# Xenopus laevis rpl17.L, 60S ribosomal protein L17

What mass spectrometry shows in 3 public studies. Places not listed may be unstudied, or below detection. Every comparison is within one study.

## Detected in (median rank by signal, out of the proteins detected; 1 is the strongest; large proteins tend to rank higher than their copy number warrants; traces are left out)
- oocytes	#220 of 5100 (1 study)
- D11 blastomere	#100 of 430 (1 study)
- animal cap blastomeres	#240 of 740 (1 study)

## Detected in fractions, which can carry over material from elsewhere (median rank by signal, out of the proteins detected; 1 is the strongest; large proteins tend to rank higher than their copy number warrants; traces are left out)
- D11 blastomere, aspirated subcellular portion	#75 of 1200 (1 study)